Drosophila melanogaster CG15675 GM01014p

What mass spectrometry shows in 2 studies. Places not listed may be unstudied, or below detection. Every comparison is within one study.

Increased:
* dissected guts of adult male Drosophila melanogaster | P. entomophila infection (6 h) vs uninfected | 2.7x (n=5)
* dissected guts of adult male Drosophila melanogaster | P. entomophila infection (16 h) vs uninfected | 2.5x (n=5)
* dissected guts of adult female Drosophila melanogaster | P. entomophila infection (16 h) vs uninfected | 4.7x (n=5)
* Drosophila melanogaster prepupae | Lsp2 knockdown vs control | 5x (n=6)